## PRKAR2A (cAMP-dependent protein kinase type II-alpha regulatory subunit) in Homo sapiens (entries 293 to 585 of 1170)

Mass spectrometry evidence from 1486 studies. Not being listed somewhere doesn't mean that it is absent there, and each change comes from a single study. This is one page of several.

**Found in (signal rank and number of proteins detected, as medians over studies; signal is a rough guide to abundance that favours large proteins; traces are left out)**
* colorectal tumor | no. 860 of 4000 (5 studies, 550 to 2100)
* LNCaP cells | no. 960 of 5000 (8 studies, middle half 820 to 1100)
* LP-1 cells | no. 1200 of 8100 (1 study)
* SW480 cells | no. 1100 of 6700 (8 studies, middle half 800 to 1700)
* HUVEC-CS cells | no. 1000 of 5900 (1 study)
* 22Rv1 cells | no. 970 of 5100 (9 studies, middle half 630 to 1200)
* pancreatic tumor epithelium | no. 770 of 3200 (1 study)
* lung endothelial cells | no. 1300 of 8500 (1 study)
* iPSC-derived macrophages | no. 920 of 4500 (4 studies, 660 to 1300)
* articular chondrocytes | no. 1200 of 7200 (1 study)
* 1321N1 cells | no. 1400 of 11000 (1 study)
* H4 neuroglioma cells | no. 800 of 3500 (1 study)
* iPSC-derived midbrain dopaminergic neurons | no. 1100 of 6800 (2 studies, 710 to 1500)
* femoral artery | no. 830 of 3600 (1 study)
* leukemic stem/progenitor cells | no. 1200 of 7800 (1 study)
* LPS141 cells | no. 1100 of 6600 (1 study)
* pancreatic cancer cells | no. 1100 of 6300 (3 studies, 930 to 1500)
* hTERT RPE-1 cells | no. 1200 of 7100 (3 studies, 1100 to 1700)
* skeletal muscle myotubes | no. 800 of 3400 (2 studies, 500 to 1100)
* OVSAHO cells | no. 970 of 5000 (1 study)
* A1847 cells | no. 920 of 4400 (1 study)
* Huh7 xenograft tumor (Homo sapiens with Mus musculus) | no. 920 of 4400 (1 study)
* mesenchymal stem cells | no. 960 of 4800 (4 studies, 860 to 2700)
* NCI-H292 cells | no. 1100 of 6000 (1 study)
* CHME3 cells | no. 860 of 3800 (1 study)
* brain endothelial cells | no. 1300 of 8500 (1 study)
* RCC4 cells | no. 1100 of 6300 (1 study)
* liver | no. 960 of 4700 (21 studies, middle half 750 to 1100)
* aortic endothelial cells | no. 1100 of 6100 (2 studies, 1000 to 1200)
* OPM-2 cells | no. 1300 of 8100 (1 study)
* DKFZ-BT66 cells | no. 1100 of 5700 (1 study)
* prefrontal cortex | no. 570 of 1600 (3 studies, 400 to 790)
* astrocytes (Homo sapiens with Human immunodeficiency virus 1 with Severe acute respiratory syndrome coronavirus 2) | no. 1100 of 5600 (1 study)
* foreskin fibroblasts | no. 780 of 3000 (3 studies, 340 to 1100)
* kidney endothelial cells | no. 1300 of 8500 (1 study)
* KMS-34 cells | no. 970 of 4700 (1 study)
* ECRF24 cells | no. 820 of 3300 (1 study)
* BJ fibroblasts | no. 710 of 2500 (1 study)
* Mono-Mac-6 cells | no. 1100 of 6000 (1 study)
* premotor cortex | no. 870 of 3700 (1 study)
* THP-1 cells (Homo sapiens with Semliki Forest virus) | no. 1000 of 4900 (1 study)
* lymph node | no. 640 of 2000 (1 study)
* Calu-3 cells (Homo sapiens with Severe acute respiratory syndrome coronavirus 2) | no. 1200 of 7400 (4 studies, 1000 to 1800)
* granulosa cells | no. 910 of 4000 (4 studies, 640 to 1400)
* A375 cells | no. 1100 of 5600 (16 studies, middle half 1000 to 1300)
* SUM159PT cells | no. 1100 of 5600 (5 studies, 1000 to 1500)
* osteosarcoma cells | no. 1200 of 7100 (1 study)
* mobilized peripheral blood CD34+ cells | no. 1300 of 8300 (1 study)
* chronic lymphocytic leukemia cells | no. 900 of 3800 (3 studies, 810 to 1300)
* endometrium | no. 920 of 4000 (1 study)
* fibroblastic foci | no. 650 of 2000 (2 studies, 640 to 660)
* nasal mucosa | no. 920 of 4000 (1 study)
* HEK293 cells | no. 1100 of 5900 (49 studies, middle half 880 to 1500)
* urothelial tumor cells | no. 890 of 3700 (1 study)
* alveoli | no. 550 of 1400 (1 study)
* Hs 578T cells | no. 1100 of 5600 (2 studies, 960 to 1200)
* HFF-1 cells (Homo sapiens with Human betaherpesvirus 5) | no. 1000 of 5100 (1 study)
* H441 cells | no. 1300 of 7600 (3 studies, 1200 to 1900)
* skin fibroblasts | no. 940 of 4100 (9 studies, middle half 760 to 1000)
* imBMEP-A cells | no. 870 of 3500 (1 study)
* HEK293T cells (Homo sapiens with Human immunodeficiency virus 1) | no. 440 of 880 (1 study)
* SW48 cells | no. 850 of 3400 (1 study)
* olfactory neuroepithelial cells | no. 800 of 2900 (1 study)
* BT-549 cells | no. 1100 of 5900 (4 studies, 1100 to 1800)
* LS174T cells | no. 1000 of 4700 (2 studies, 760 to 1300)
* THP-1 cells | no. 980 of 4400 (18 studies, middle half 870 to 1300)
* RD cells | no. 1300 of 7700 (2 studies)
* osteoblasts | no. 1200 of 7100 (1 study)
* high-grade glioma | no. 870 of 3500 (2 studies, 710 to 1000)
* craniopharyngioma | no. 890 of 3600 (1 study)
* HCCLM3 cells | no. 1100 of 5800 (1 study)
* muscle-tendon tissue | no. 810 of 3000 (1 study)
* lung alveoli | no. 610 of 1700 (1 study)
* U937 cells | no. 1100 of 5400 (6 studies, 840 to 1400)
* SU-DIPGXIII cells | no. 760 of 2600 (1 study)
* HepG2 cells | no. 1100 of 5800 (21 studies, middle half 960 to 1400)
* mature scar | no. 560 of 1400 (1 study)
* THP-1 macrophages | no. 950 of 4000 (10 studies, middle half 860 to 1200)
* epithelium overlying fibroblastic foci | no. 750 of 2500 (1 study)
* astrocytes (Homo sapiens with Severe acute respiratory syndrome coronavirus 2) | no. 1100 of 5600 (1 study)
* ES-2 cells | no. 1000 of 4800 (1 study)
* trophoblast stem cells | no. 1100 of 5200 (2 studies, 660 to 1500)
* breast cell lines | no. 730 of 2300 (1 study)
* bronchoalveolar lavage fluid | no. 670 of 2000 (3 studies, 660 to 940)
* trophectoderm-like cells | no. 1400 of 8600 (1 study)
* ME-1 cells | no. 1200 of 5800 (1 study)
* pancreatic stroma | no. 680 of 2000 (1 study)
* SeAx cells | no. 900 of 3500 (1 study)
* LM2 cells | no. 1300 of 7400 (1 study)
* subplate | no. 440 of 830 (1 study)
* HL-60 cells | no. 1100 of 5400 (5 studies, 800 to 1800)
* dermal fibroblasts | no. 1100 of 5300 (10 studies, middle half 760 to 1300)
* TT cells | no. 1400 of 8100 (1 study)
* MRC-5 cells | no. 920 of 3500 (3 studies, 700 to 960)
* LNCaP-abl cells | no. 670 of 1900 (1 study)
* HAP1 cells | no. 1300 of 7000 (12 studies, middle half 1000 to 1400)
* Panc-1 cells | no. 1200 of 5600 (8 studies, middle half 990 to 1300)
* cerebellar white matter | no. 460 of 890 (1 study)
* amygdala | no. 640 of 1700 (1 study)
* proximal tubular epithelial cells | no. 1200 of 6400 (1 study)
* JJN-3 cells | no. 1400 of 8400 (1 study)
* AsPC-1 cells | no. 980 of 4000 (3 studies, 900 to 1200)
* hepatocyte spheroids | no. 880 of 3200 (3 studies, 720 to 1000)
* THP-1 macrophages (Homo sapiens with Vaccinia virus) | no. 1300 of 7200 (1 study)
* bone marrow mesenchymal stem cells | no. 990 of 4000 (3 studies, 350 to 1100)
* Flp-In 293 cells | no. 1400 of 7700 (1 study)
* IMR-32 cells | no. 880 of 3200 (1 study)
* HMEC-1 cells | no. 920 of 3300 (1 study)
* neutrophils | no. 880 of 3100 (4 studies, 600 to 1200)
* myocardium | no. 850 of 2800 (1 study)
* DKFZ-BT40 cells | no. 1200 of 5600 (1 study)
* HFFF-TERT fibroblasts (Homo sapiens with human cytomegalovirus) | no. 1200 of 5800 (1 study)
* spinal cord | no. 460 of 820 (1 study)
* Kasumi-1 cells | no. 1100 of 4500 (3 studies, 770 to 1300)
* intestinal organoid monolayers (Homo sapiens with microbial community) | no. 1300 of 6300 (1 study)
* HD-MB03 cells | no. 1100 of 4300 (2 studies, 780 to 1300)
* OVCAR-3 cells | no. 1400 of 7300 (3 studies, 1200 to 3200)
* lung microvascular endothelial cells | no. 1100 of 4600 (1 study)
* A375R cells | no. 1200 of 5600 (1 study)
* MDA-MB-231 cells | no. 1100 of 4300 (38 studies, middle half 810 to 1300)
* NCI-H23 cells | no. 1200 of 5400 (2 studies)
* blastocyst | no. 1200 of 5800 (1 study)
* lymph node perfusate | no. 630 of 1500 (1 study)
* lymphoma cell lines | no. 1600 of 9100 (1 study)
* placental villi | no. 930 of 3200 (1 study)
* inner limiting membrane | no. 420 of 670 (1 study)
* uterosacral ligament | no. 480 of 870 (1 study)
* RKO cells | no. 1200 of 5200 (9 studies, middle half 1000 to 1600)
* KM12 cells | no. 1200 of 5500 (2 studies, 1200 to 1300)
* hepatic progenitor cells | no. 950 of 3400 (1 study)
* CD3+ T cells | no. 910 of 3100 (1 study)
* SW1990 cells | no. 1400 of 7000 (1 study)
* SK-HEP-1 cells | no. 990 of 3600 (1 study)
* HFFF2 cells (Homo sapiens with Human betaherpesvirus 5) | no. 1400 of 6800 (1 study)
* umbilical vein endothelial cells | no. 1100 of 4100 (6 studies, 880 to 1300)
* bile duct | no. 1100 of 4600 (1 study)
* patient-derived glioblastoma cells | no. 1100 of 4100 (1 study)
* A431 cells | no. 1300 of 6200 (4 studies, 970 to 1900)
* placental villi (Homo sapiens with Zika virus) | no. 940 of 3200 (1 study)
* tumor pericytes | no. 1200 of 5600 (1 study)
* cytotrophoblast progenitor cells | no. 890 of 2900 (1 study)
* SK-N-SH cells (Homo sapiens with Japanese encephalitis virus) | no. 940 of 3200 (1 study)
* AML blasts | no. 1300 of 5800 (2 studies, 1200 to 1300)
* MM6 cells | no. 1300 of 5900 (1 study)
* dental pulp | no. 490 of 870 (1 study)
* CD8+ T cells | no. 850 of 2600 (3 studies, 780 to 1800)
* diffuse intrinsic pontine glioma cells | no. 850 of 2600 (1 study)
* HCC827 cells | no. 1100 of 4500 (2 studies, 670 to 1600)
* epidermis | no. 800 of 2300 (3 studies, 570 to 840)
* AML cells | no. 1300 of 6000 (3 studies, 1100 to 1400)
* RPMI-8226 cells | no. 1200 of 4900 (3 studies, 900 to 1600)
* SK-N-SH cells | no. 970 of 3300 (1 study)
* SK-OV-3 cells | no. 1100 of 3900 (5 studies, 980 to 1300)
* peripheral blood AML blasts | no. 1300 of 5500 (1 study)
* HEK293T cells (Homo sapiens with Human immunodeficiency virus 2) | no. 480 of 820 (1 study)
* duodenum | no. 620 of 1300 (2 studies, 540 to 690)
* WPMY-1 cells | no. 930 of 3100 (1 study)
* T47D cells | no. 1100 of 4300 (8 studies, middle half 1000 to 1200)
* urothelial tumoroids | no. 1000 of 3800 (1 study)
* B cells | no. 910 of 2900 (3 studies, 580 to 910)
* SUIT-2 cells | no. 810 of 2300 (2 studies, 750 to 880)
* SK-N-SH cells (Homo sapiens with West Nile virus) | no. 960 of 3200 (1 study)
* A549 cells (Homo sapiens with Human adenovirus C serotype 5) | no. 1300 of 5600 (1 study)
* bile | no. 770 of 2000 (2 studies, 420 to 1100)
* skeletal muscle organoids | no. 520 of 920 (1 study)
* Ishikawa cells | no. 1200 of 5400 (2 studies, 1100 to 1400)
* peripheral blood leukemia cells | no. 1300 of 5600 (3 studies, 1200 to 1400)
* SH-SY5Y cells | no. 1400 of 7100 (15 studies, middle half 1100 to 1800)
* Panc 10.05 cells | no. 1300 of 5500 (1 study)
* MCF10A cells | no. 1200 of 4500 (10 studies, middle half 930 to 1300)
* pancreatic tumor stroma | no. 750 of 1900 (1 study)
* skin | no. 1000 of 3400 (11 studies, middle half 660 to 1100)
* PLB-985 cells | no. 1300 of 5900 (1 study)
* bone marrow plasma cells | no. 1200 of 4900 (2 studies, 1000 to 1400)
* monocytes | no. 930 of 2900 (4 studies, 830 to 1500)
* carotid artery | no. 800 of 2200 (1 study)
* Caco-2 cells (Homo sapiens with Severe acute respiratory syndrome coronavirus 2) | no. 1200 of 5100 (4 studies, 790 to 1300)
* peripheral blood mononuclear cells | no. 1300 of 5900 (5 studies, 1100 to 2000)
* blood neutrophils | no. 1100 of 3800 (9 studies, middle half 1000 to 1300)
* limbal epithelial stem cells | no. 1100 of 4100 (1 study)
* double-positive cells | no. 1300 of 5800 (1 study)
* Huh-7 Lunet cells | no. 900 of 2700 (1 study)
* esophagus | no. 1000 of 3400 (5 studies, 710 to 1300)
* MelJuSo cells | no. 1200 of 5000 (2 studies, 950 to 1500)
* tear fluid | no. 970 of 3100 (4 studies, 700 to 1600)
* pericytes | no. 1400 of 6500 (1 study)
* A549 cells | no. 1400 of 6300 (28 studies, middle half 1100 to 1600)
* NCH82 cells | no. 900 of 2600 (1 study)
* HFF-1 cells | no. 1200 of 4700 (4 studies, 1000 to 1500)
* bronchial epithelial cells | no. 1100 of 3700 (3 studies, 1000 to 1500)
* A549 cells (Homo sapiens with Influenza A virus) | no. 1500 of 7100 (4 studies, 1200 to 1700)
* pericytes (Homo sapiens with Severe acute respiratory syndrome coronavirus 2) | no. 1400 of 6500 (1 study)
* testicular peritubular cells | no. 890 of 2600 (2 studies, 600 to 1200)
* ileum | no. 1100 of 3500 (1 study)
* UPMM3 cells | no. 1000 of 3200 (1 study)
* aortic valve | no. 1100 of 3800 (1 study)
* Caco-2 cells | no. 1200 of 4900 (6 studies, 490 to 3400)
* epiretinal membrane | no. 600 of 1200 (1 study)
* RD cells (Homo sapiens with Enterovirus A71) | no. 910 of 2600 (1 study)
* NB1 cells | no. 1600 of 8300 (2 studies, 1300 to 2000)
* pericytes (Homo sapiens with Human immunodeficiency virus 1 with Severe acute respiratory syndrome coronavirus 2) | no. 1400 of 6500 (1 study)
* NCI-H1650 cells | no. 1000 of 3300 (1 study)
* HBEC3-KT cells | no. 1200 of 4600 (1 study)
* breast lobules | no. 540 of 900 (1 study)
* Huh7 cells (Homo sapiens with Zika virus) | no. 770 of 1800 (1 study)
* THP-1 cells (Homo sapiens with Mycobacterium marinum) | no. 1000 of 3100 (1 study)
* embryoid bodies | no. 1500 of 7200 (1 study)
* HT-29 cells | no. 1500 of 7100 (6 studies, 650 to 3200)
* CHLA-266 cells | no. 960 of 2700 (1 study)
* SKM-1 cells | no. 1400 of 6000 (1 study)
* MIA PaCa-2 cells | no. 1300 of 5200 (12 studies, middle half 1000 to 1500)
* MCF7 and T47D cells | no. 1600 of 7400 (1 study)
* U2OS cells | no. 1300 of 4800 (20 studies, middle half 1100 to 1400)
* SK-MEL-147 cells | no. 1600 of 8000 (1 study)
* K562 cells | no. 1400 of 5900 (23 studies, middle half 1200 to 1800)
* RPE1 cells | no. 1100 of 3800 (4 studies, 790 to 1500)
* Huh7 cells (Homo sapiens with Dengue virus) | no. 780 of 1800 (1 study)
* UPMD2 cells | no. 1000 of 3200 (1 study)
* MNT-1 cells | no. 1400 of 5800 (2 studies, 1000 to 1700)
* embryonic stem cells | no. 1500 of 7100 (6 studies, 1200 to 2300)
* colon organoids | no. 1100 of 3300 (3 studies, 840 to 1300)
* sonicate fluid | no. 960 of 2700 (1 study)
* iPSC-derived myoblasts | no. 1400 of 5700 (1 study)
* cardiac fibroblasts | no. 1000 of 3200 (2 studies, 960 to 1100)
* regulatory T cells | no. 1000 of 3100 (1 study)
* HT-1080 cells | no. 1300 of 5000 (5 studies, 1100 to 1700)
* fibroblasts | no. 1400 of 5700 (6 studies, 930 to 1600)
* A549-hACE2 cells | no. 1500 of 6700 (1 study)
* H1688 cells | no. 860 of 2200 (1 study)
* MOLM-13 cells | no. 1300 of 4800 (4 studies, 880 to 2100)
* NT2 cells | no. 1400 of 6100 (2 studies, 1100 to 1800)
* BEAS-2B cells | no. 1300 of 5100 (2 studies, 1300 to 1400)
* dorsolateral prefrontal cortex | no. 1000 of 2800 (1 study)
* OCI-AML3 cells | no. 1200 of 4300 (3 studies, 1200 to 1800)
* gastric cancer cell lines | no. 1600 of 7500 (1 study)
* HK-2 cells (Homo sapiens with Severe acute respiratory syndrome coronavirus 2) | no. 1200 of 4300 (1 study)
* BT40 cells | no. 1300 of 4600 (1 study)
* RH36 cells | no. 1200 of 4300 (1 study)
* tumor interstitial fluid | no. 700 of 1400 (2 studies, 170 to 1200)
* terminal ileum | no. 740 of 1500 (1 study)
* astrocytes | no. 1200 of 4000 (3 studies, 1100 to 1900)
* MV4-11 cells | no. 1500 of 6300 (6 studies, 1100 to 1700)
* H9 embryonic stem cells | no. 1300 of 4600 (1 study)
* QH cells | no. 1100 of 3500 (1 study)
* iPSC-derived cardiac cells | no. 1600 of 6800 (1 study)
* A549-hACE2 cells (Homo sapiens with Severe acute respiratory syndrome coronavirus 2) | no. 1600 of 6700 (1 study)
* pancreatic stellate cells | no. 1000 of 2800 (2 studies, 760 to 1200)
* temporal artery | no. 1200 of 4200 (1 study)
* DLD-1 cells | no. 1200 of 3800 (9 studies, middle half 930 to 1500)
* motor cortex | no. 1100 of 3000 (1 study)
* PC-3 and PC-3M cells | no. 980 of 2600 (1 study)
* hematopoietic stem cells | no. 1100 of 3500 (1 study)
* low-grade serous ovarian cancer cells | no. 1100 of 3400 (1 study)
* A673 cells | no. 1500 of 5900 (2 studies, 1200 to 1800)
* thyroid | no. 840 of 1900 (2 studies, 750 to 940)
* BT-474 cells | no. 1500 of 5800 (4 studies, 1200 to 1700)
* ReN-derived astrocytes | no. 930 of 2300 (1 study)
* neural stem cells | no. 1800 of 8400 (2 studies, 1600 to 2000)
* UPMM2 cells | no. 1100 of 3000 (1 study)
* mammary epithelial and breast cancer cell lines | no. 1300 of 4300 (1 study)
* brainstem | no. 1200 of 4000 (1 study)
* 3D bone model | no. 1100 of 3300 (1 study)
* EA.hy926 cells | no. 1700 of 7900 (2 studies, 1200 to 2300)
* peripheral blood leukocytes | no. 1200 of 4100 (1 study)
* myospheres | no. 970 of 2500 (1 study)
* hESC-derived organoids | no. 1700 of 7200 (1 study)
* proximal colon | no. 770 of 1600 (1 study)
* conventional CD4+ T cells | no. 1100 of 3000 (1 study)
* SU.86.86 cells | no. 1700 of 7900 (1 study)
* alveolar type 2 epithelial cells | no. 1000 of 2600 (1 study)
* skin dermal-epidermal junction | no. 590 of 920 (1 study)
* dental pulp stem cells | no. 1300 of 4400 (1 study)
* KYSE-270 cells | no. 1800 of 8300 (1 study)
* SKOV3-IP1 cells | no. 1600 of 6300 (1 study)
* OE33 cells | no. 1300 of 4600 (2 studies)
* WM239A cells | no. 1700 of 7200 (1 study)
* EGI-1 cells | no. 1500 of 5800 (1 study)
* fibroblasts (Homo sapiens with Human betaherpesvirus 5) | no. 1600 of 6900 (1 study)
* SW1710 cells | no. 990 of 2500 (1 study)
* Huh7 cells (Homo sapiens with Poliovirus) | no. 840 of 1800 (1 study)
* middle temporal gyrus | no. 1100 of 3200 (1 study)
* cholangiocytes | no. 1700 of 7500 (1 study)
* bladder cancer cell lines | no. 1400 of 4900 (1 study)
* BT12 cells | no. 960 of 2400 (1 study)
* sensorimotor cortex | no. 1100 of 3200 (1 study)
* intermediate monocytes | no. 1300 of 4100 (1 study)
* naive B cells | no. 1100 of 3300 (2 studies, 910 to 1400)
* distal colon | no. 790 of 1600 (1 study)
* OE19 cells | no. 1100 of 3200 (1 study)
* CHP-212 cells | no. 880 of 1900 (1 study)
* bronchial epithelial cells (Homo sapiens with Severe acute respiratory syndrome-related coronavirus) | no. 1500 of 5400 (1 study)
* HPNE cells | no. 1400 of 4900 (1 study)
* ovarian clear cell carcinoma cells | no. 1600 of 6100 (1 study)